**Mus musculus Afadin- and alpha-actinin-binding protein (Ssx2ip) [Q8VC66]**

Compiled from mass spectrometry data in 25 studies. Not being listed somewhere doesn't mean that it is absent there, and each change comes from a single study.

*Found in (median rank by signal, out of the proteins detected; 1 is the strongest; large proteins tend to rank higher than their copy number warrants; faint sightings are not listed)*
• round spermatids — rank 2000 of 6100 (2 studies, 1600 to 2500)
• testis — rank 2600 of 6600 (6 studies, 1100 to 4700)
• lens — rank 1900 of 3200 (1 study)
• spermatocytes — rank 3300 of 7000 (1 study)
• spermatogonia — rank 3300 of 5900 (2 studies, 2800 to 3800)
• cortical neurons — rank 4500 of 8600 (1 study)
• mini-oocytes — rank 3900 of 6000 (1 study)
• astrocytes — rank 4100 of 6100 (1 study)
• ML-1 cells — rank 4800 of 7100 (1 study)
• retina — rank 5100 of 7300 (1 study)
• Hepa 1-6 cells — rank 5300 of 7800 (1 study)
• dorsal root ganglion — rank 6100 of 8800 (2 studies, 5300 to 6800)
• brain — rank 7200 of 11000 (1 study)
• kidney — rank 7300 of 11000 (1 study)

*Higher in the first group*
• wild-type Citrobacter rodentium infection vs uninfected [intestinal epithelial cells isolated from the colon of mice]: 1.4-fold (n=2)
• Slc6a6 (TauT) knockout vs wild type [Lin-negative leukemia stem cells sorted from spleens of leukemic mice]: 2.1-fold (n=5)
• early pachytene vs zygotene spermatocytes [sorted male germ cells from mouse testis]: 2.1-fold (n=3)

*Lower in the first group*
• 4 weeks vs 1 week of age [brain of C57BL/6J mice]: 2-fold (n=9)
• wild-type C. rodentium-attached cells (6 dpi) vs uninfected [EpCAM+ colonic epithelial cells sorted from distal colon of C57BL/6 mice]: 1.6-fold (n=3)
• CRM12 C. rodentium-attached cells (6 dpi) vs uninfected [EpCAM+ colonic epithelial cells sorted from distal colon of C57BL/6 mice]: 1.5-fold (n=3)
• C. rodentium-attached vs non-attached cells, CRM12 infection at 6 dpi [EpCAM+ colonic epithelial cells sorted from distal colon of C57BL/6 mice]: 1.5-fold (n=3)
• 6-AN/Cys@ZIF-8 (24 h) vs untreated [mouse Hepa1-6 hepatoma cells]: 1.9-fold (n=4)
• 4 weeks vs 1 week of age [spleen of C57BL/6J mice]: 2.1-fold (n=10)
• Mov10l1 conditional knockout vs littermate control [testes of adult mice]: 3.8-fold (n=5)

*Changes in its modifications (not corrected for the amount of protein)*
• S293 phosphorylation (Q8VC66): pilocarpine-induced status epilepticus vs mock treatment, both 24 h after, diazepam given to both [hippocampus of adult male C57BL/6N mice]: 1.3-fold lower (n=4)
• S537 and/or S541 phosphorylation (Q8VC66): JAK2 V617F vs wild-type JAK2, both untreated [mouse Ba/F3 pro-B cells expressing JAK2]: 1.8-fold higher (n=4)
• S537 and/or S541 phosphorylation (Q8VC66): EPO vs untreated, wild-type JAK2 [mouse Ba/F3 pro-B cells expressing JAK2]: quantified only in WT untreated (n=4)
• S537 and/or S541 phosphorylation (Q8VC66): ruxolitinib and EPO vs EPO alone, wild-type JAK2 [mouse Ba/F3 pro-B cells expressing JAK2]: quantified only in WT RUX+EPO (n=4)